## iscU, Iron-sulfur cluster assembly scaffold protein IscU, Pseudomonas aeruginosa [Q9HXI9]

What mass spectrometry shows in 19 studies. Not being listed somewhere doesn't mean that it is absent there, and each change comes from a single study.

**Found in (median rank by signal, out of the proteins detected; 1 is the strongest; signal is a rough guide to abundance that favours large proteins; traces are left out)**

  intracellular in epithelial cells (Pseudomonas aeruginosa with Homo sapiens) — no. 630 of 4200 (1 study)
  cultured cells — no. 560 of 2800 (13 studies, middle half 540 to 820)
  cultured cells (Pseudomonas aeruginosa with Pseudomonas phage phiKZ) — no. 1000 of 3000 (2 studies, 640 to 1400)
  cultured cells (Pseudomonas aeruginosa with Pseudomonas phage WCHPA-P1) — no. 1800 of 3400 (1 study)

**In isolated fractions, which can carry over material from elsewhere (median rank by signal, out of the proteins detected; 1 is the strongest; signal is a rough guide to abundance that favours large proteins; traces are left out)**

  cultured cells, soluble fraction — no. 120 of 2200 (1 study)
  cultured cells, extracellular vesicles — no. 270 of 1800 (1 study)

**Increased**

  nutrient-replete growth vs 48 h nitrogen starvation, in Pseudomonas aeruginosa UCBPP-PA14 cells in MOPS minimal medium: 2.5× (n=4)

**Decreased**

  SsoPox W263I lactonase vs inactive SsoPox 5A8, in Pseudomonas aeruginosa PA14 cultures: 92× (n=4)
  GcL lactonase vs inactive SsoPox 5A8, in Pseudomonas aeruginosa PA14 cultures: 42× (n=4)
  SsoPox W263I plus GcL lactonases vs inactive SsoPox 5A8, in Pseudomonas aeruginosa PA14 cultures: 160× (n=4)
  carbenicillin (4 h) vs untreated 4 h control, in Pseudomonas aeruginosa clinical isolate LESB58 grown in cation-adjusted Mueller-Hinton broth: 2× (n=4)
  oxaborole-resistant mutant 5 vs wild type, in Pseudomonas aeruginosa cultured in LB medium to early stationary phase: 1.9× (n=4)
  oxaborole-resistant mutant 7 vs wild type, in Pseudomonas aeruginosa cultured in LB medium to early stationary phase: 1.6× (n=4)

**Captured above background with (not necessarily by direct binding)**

  heme probe IW39 vs DMSO, cells grown in minimal medium, in probe-labelled, biotin-enriched proteins from Pseudomonas aeruginosa PAO1 cells: 2.2× (n=4)
  heme probe IW28 vs DMSO, in probe-labelled, biotin-enriched proteins from Pseudomonas aeruginosa PAO1 cells: 2.4× (n=4)